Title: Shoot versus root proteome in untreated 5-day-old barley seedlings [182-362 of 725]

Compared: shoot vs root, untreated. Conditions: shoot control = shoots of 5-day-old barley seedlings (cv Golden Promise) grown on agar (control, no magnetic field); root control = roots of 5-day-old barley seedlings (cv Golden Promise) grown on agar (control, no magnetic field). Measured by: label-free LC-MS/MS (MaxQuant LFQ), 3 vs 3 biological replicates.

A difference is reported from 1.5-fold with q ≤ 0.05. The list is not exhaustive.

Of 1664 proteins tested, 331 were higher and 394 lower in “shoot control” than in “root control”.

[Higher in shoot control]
petA Cytochrome f: 10-fold
A0A287NMW1 Uncharacterized protein: 10-fold
A0A287L5I7 Carbonic anhydrase: 10-fold
A0A287H0L0 Uncharacterized protein: 10-fold
A0A287P9X6 Uncharacterized protein: 10-fold
A0A287PYU0 Uncharacterized protein: 9.9-fold
A0A287SSS3 Uncharacterized protein: 9.9-fold
atpA ATP synthase subunit alpha, chloroplastic: 9.8-fold
A0A287S876 Uncharacterized protein: 9.3-fold
A0A287T8X2 Catalase: 9.3-fold
A0A287WSE4 Uncharacterized protein: 9.1-fold
F2E7Z5 Germin-like protein: 8.7-fold
F2CQ53 Predicted protein: 8.5-fold
F2DIZ2 Oxygen-dependent coproporphyrinogen-III oxidase, chloroplastic: 8.1-fold
A0A287WMW8 Uncharacterized protein: 8-fold
M0YNU3 Lipoxygenase: 8-fold
A0A287VHY2 Acid phosphatase: 8-fold
M0Y1W3 AAA+ ATPase domain-containing protein: 7.9-fold
M0Z2X3 Phosphoglycerate kinase: 7.9-fold
M0UM98 Uncharacterized protein: 7.8-fold
F2D6Q1 Chlorophyll a-b binding protein, chloroplastic: 7.7-fold
A0A287VF68 Uncharacterized protein: 6.7-fold
A0A287WK03 Uncharacterized protein: 6.6-fold
A0A287Q4H7 Uncharacterized protein: 6.5-fold
A0A287F1X0 Uncharacterized protein: 6.4-fold
M0UZ78 20 kDa chaperonin, chloroplastic: 6.2-fold
F2CQ08 lactoylglutathione lyase: 6.2-fold
F2CRC5 Uroporphyrinogen decarboxylase: 5.8-fold
F2DDU3 20 kDa chaperonin, chloroplastic: 5.7-fold
A0A287FJS1 ATP-dependent Clp protease proteolytic subunit: 5.6-fold
F2DTT4 2-Cys peroxiredoxin BAS1, chloroplastic: 5.6-fold
M0Z6B5 DUF642 domain-containing protein: 5.6-fold
A0A287JYJ1 Uncharacterized protein: 5.5-fold
A0A287NP77 Xyloglucan endotransglucosylase/hydrolase: 5.2-fold
F2DY59 Predicted protein: 5.1-fold
A0A287E422 Uncharacterized protein: 4.7-fold
A0A287FCC2 Uncharacterized protein: 4.7-fold
A0A287I770 Uncharacterized protein: 4.6-fold
M0XLU3 Tryptophan synthase: 4.5-fold
F2DR57 Protein TIC 40, chloroplastic: 4.4-fold
LOC123403884 Peroxiredoxin: 4.4-fold
A0A287EVK3 Uncharacterized protein: 4.3-fold
F2D5G5 Predicted protein: 4.2-fold
A0A287G897 Uncharacterized protein: 4.2-fold
M0XRX1 Uncharacterized protein: 4.2-fold

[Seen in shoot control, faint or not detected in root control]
A0A287GTM4 ATP-dependent Clp protease proteolytic subunit: 3/3 replicates
F2D9X8 Predicted protein: 3/3 replicates
rpl16 Uncharacterized protein: 3/3 replicates
A0A287EKA2 Uncharacterized protein: 3/3 replicates
A0A287WRH2 Uncharacterized protein: 3/3 replicates
M0XHP8 Uncharacterized protein: 3/3 replicates
A0A287IM18 Uncharacterized protein: 3/3 replicates
A0A287HB15 Uncharacterized protein: 3/3 replicates
A0A287MNQ2 Uncharacterized protein: 3/3 replicates
A0A287MUG1 Uncharacterized protein: 3/3 replicates
A0A287E155 Uncharacterized protein: 3/3 replicates
F2CPZ9 Predicted protein: 3/3 replicates
A0A287MDJ8 Uncharacterized protein: 3/3 replicates
A0A287LZU8 Uncharacterized protein: 3/3 replicates
F2CVM1 Catalase: 3/3 replicates
M0Z5J0 NADP-dependent glyceraldehyde-3-phosphate dehydrogenase: 3/3 replicates
M0VCL8 Uncharacterized protein: 3/3 replicates
A0A287QUE9 Uncharacterized protein: 3/3 replicates
A0A287N2H7 Uncharacterized protein: 3/3 replicates
A0A287U4Y9 Uncharacterized protein: 3/3 replicates
A0A287UXC3 Uncharacterized protein: 3/3 replicates
F2D1T0 Xyloglucan endotransglucosylase/hydrolase: 3/3 replicates
F2CZS6 Predicted protein: 3/3 replicates
A0A287VC65 Uncharacterized protein: 3/3 replicates
A0A287IH77 GrpE protein homolog: 3/3 replicates
F2CQY2 Chlorophyll a-b binding protein, chloroplastic: 3/3 replicates
M0YMJ1 Uncharacterized protein: 3/3 replicates
A0A287K3L7 Uncharacterized protein: 3/3 replicates
A0A287EKA1 Uncharacterized protein: 3/3 replicates
A0A287X3N5 Uncharacterized protein: 3/3 replicates
A0A287LEI0 Uncharacterized protein: 3/3 replicates
A0A287N910 Uncharacterized protein: 3/3 replicates
A0A287R221 Chalcone-flavonone isomerase family protein: 3/3 replicates
A0A287Y2C2 Uncharacterized protein: 3/3 replicates
S4Z0B2 Small ribosomal subunit protein bS16c: 3/3 replicates
A0A287L1U3 Uncharacterized protein: 3/3 replicates
A0A287PMF6 Uncharacterized protein: 3/3 replicates
A0A287NW67 Uncharacterized protein: 3/3 replicates
LOC123401493 Predicted protein: 3/3 replicates
rps3 30S ribosomal protein S3, chloroplastic: 3/3 replicates
A0A287VMY6 Uncharacterized protein: 3/3 replicates
A0A287ETV5 Uncharacterized protein: 3/3 replicates
F2D6X7 Predicted protein: 3/3 replicates
A0A287T1I8 Uncharacterized protein: 3/3 replicates
A0A287T1H9 Uncharacterized protein: 3/3 replicates

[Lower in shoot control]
A0A287IZ51 Uncharacterized protein: 3.3-fold
A0A287XPX3 Uncharacterized protein: 3.2-fold
A0A287KRQ9 Uncharacterized protein: 3.1-fold
LOC123437711 Chitinase: 3.1-fold
A0A287K155 Uncharacterized protein: 3.1-fold
F2E6U9 Purple acid phosphatase: 3-fold
A0A287LNI8 Uncharacterized protein: 3-fold
M0XYI8 Uncharacterized protein: 2.9-fold
A0A287KUM9 Coatomer subunit beta: 2.9-fold
M0ZB44 Alkaline/neutral invertase: 2.9-fold
A0A287P6Q4 Uncharacterized protein: 2.9-fold
M0XHU1 Peroxidase: 2.9-fold
M0YJ76 Uncharacterized protein: 2.8-fold
F2DK78 Peroxidase: 2.7-fold
F2DTH9 Predicted protein: 2.7-fold
A0A287EKE6 Uncharacterized protein: 2.7-fold
F2DKE0 hydroxycinnamoyl-CoA:5-hydroxyanthranilate N-hydroxycinnamoyltransferase: 2.7-fold
A0A287IVR7 Uncharacterized protein: 2.7-fold
F2D0E7 UDP-glucose 6-dehydrogenase: 2.6-fold
F2CPW8 Predicted protein: 2.6-fold
M0USS1 Uncharacterized protein: 2.5-fold
A0A287MUK5 Uncharacterized protein: 2.5-fold
A0A287Q0P3 Uncharacterized protein: 2.5-fold
LOC123410642 Predicted protein: 2.5-fold
F2DQ23 Phenylalanine ammonia-lyase: 2.4-fold
F2E3L5 Aldehyde dehydrogenase: 2.4-fold
A0A287JZV3 Uncharacterized protein: 2.4-fold
M0WVM2 Uncharacterized protein: 2.3-fold
F2CTL9 Peroxidase: 2.3-fold
A0A287HSB4 Uncharacterized protein: 2.3-fold
M0WE81 Uncharacterized protein: 2.3-fold
A0A287GXW4 Uncharacterized protein: 2.3-fold
A0A287ILZ1 Uncharacterized protein: 2.2-fold
A0A287HUJ1 Uncharacterized protein: 2.2-fold
A0A287MUL8 Uncharacterized protein: 2.2-fold
LOC123450242 Xyloglucan endotransglucosylase/hydrolase: 2.2-fold
F2CVN4 Predicted protein: 2.2-fold
A0A287JDZ7 Uncharacterized protein: 2.2-fold
A0A287R331 Uncharacterized protein: 2.2-fold
A0A287M1N6 Alpha-1,4 glucan phosphorylase: 2.2-fold
F2D074 Predicted protein: 2.2-fold
A0A287GN26 Aspartic proteinase: 2.2-fold
M0V709 Uncharacterized protein: 2.1-fold
M0VNM8 Thiol protease aleurain: 2.1-fold
M0XN74 Acetyl-coenzyme A synthetase: 2.1-fold

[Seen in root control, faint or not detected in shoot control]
GER5a Germin-like protein 5a: 3/3 replicates
A0A287V253 Glycosyltransferase: 3/3 replicates
M0V1L7 Uncharacterized protein: 3/3 replicates
M0WM50 Uncharacterized protein: 3/3 replicates
A0A287XTX0 Uncharacterized protein: 3/3 replicates
LOC123444155 Predicted protein: 3/3 replicates
A0A287RAB2 Uncharacterized protein: 3/3 replicates
M0V6V6 Uncharacterized protein: 3/3 replicates
F2E709 3-hydroxyisobutyryl-CoA hydrolase: 3/3 replicates
M0WPT0 3-hydroxy-3-methylglutaryl coenzyme A synthase: 3/3 replicates
A0A287FYP3 Uncharacterized protein: 3/3 replicates
A0A287JGH9 Uncharacterized protein: 3/3 replicates
M0YZL4 Uncharacterized protein: 3/3 replicates
A0A287PPA7 Uncharacterized protein: 3/3 replicates
M0VRB0 Uncharacterized protein: 3/3 replicates
A0A287ISD0 Uncharacterized protein: 3/3 replicates
B4ESE3 Legumain: 3/3 replicates
Cel5 Endoglucanase: 3/3 replicates
M0YZ28 Patatin: 3/3 replicates
A0A287P6G4 Mitogen-activated protein kinase: 3/3 replicates
hir1 Hypersensitive-induced reaction protein 1: 3/3 replicates
A0A287EHH1 Uncharacterized protein: 3/3 replicates
F2DT93 Predicted protein: 3/3 replicates
M0W3T1 Uncharacterized protein: 3/3 replicates
A0A287KL16 Uncharacterized protein: 3/3 replicates
A0A287P3P4 Uncharacterized protein: 3/3 replicates
A0A287KST5 Uncharacterized protein: 3/3 replicates
M0XDZ0 Uncharacterized protein: 3/3 replicates
A0A287LEB5 Uncharacterized protein: 3/3 replicates
A0A287RN20 Uncharacterized protein: 3/3 replicates
A0A287SQE3 Glycosyltransferase: 3/3 replicates
A0A287LG47 Uncharacterized protein: 3/3 replicates
A0A287X8A4 Uncharacterized protein: 3/3 replicates
A0A287N6G3 Uncharacterized protein: 3/3 replicates
A0A287U993 PROP1-like PPR domain-containing protein: 3/3 replicates
LOC123443141 Predicted protein: 3/3 replicates
M0Z285 Uncharacterized protein: 3/3 replicates
LOC123451936 Predicted protein: 3/3 replicates
A0A287IND4 Uncharacterized protein: 3/3 replicates
A0A287FLR2 Uncharacterized protein: 3/3 replicates
A0A287EUU6 Uncharacterized protein: 3/3 replicates
A0A287H7D4 Uncharacterized protein: 3/3 replicates
A0A287H8H4 Uncharacterized protein: 3/3 replicates
M0WSS9 Uncharacterized protein: 3/3 replicates
A0A287QM05 Prefoldin subunit 3: 3/3 replicates
F2CWS0 Predicted protein: 3/3 replicates